Cavia porcellus Prkaa1, 5'-AMP-activated protein kinase catalytic subunit alpha-1

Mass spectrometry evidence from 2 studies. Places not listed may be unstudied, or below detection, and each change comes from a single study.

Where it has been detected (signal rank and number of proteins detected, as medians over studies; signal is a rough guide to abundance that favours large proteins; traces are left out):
* choroid | #1000 of 6700 (1 study)
* sclera | #1600 of 6100 (1 study)
* retina | #1700 of 6600 (1 study)

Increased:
* left ventricle free wall of guinea pig hearts; aortic constriction plus isoproterenol heart failure vs sham control: 1.6× (n=4)

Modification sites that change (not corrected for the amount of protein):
* S352 phosphorylation (XP_023421027.1): left ventricle free wall of guinea pig hearts; aortic constriction plus isoproterenol heart failure vs sham control: 1.9× higher (n=4)
* S352 phosphorylation (XP_023421027.1): left ventricle free wall of guinea pig hearts; SB p38 inhibitor treatment vs no inhibitor, both in aortic constriction plus isoproterenol heart failure: 2.1× lower (n=4)
* S364 phosphorylation (XP_023421027.1): left ventricle free wall of guinea pig hearts; aortic constriction plus isoproterenol heart failure vs sham control: 1.8× higher (n=4)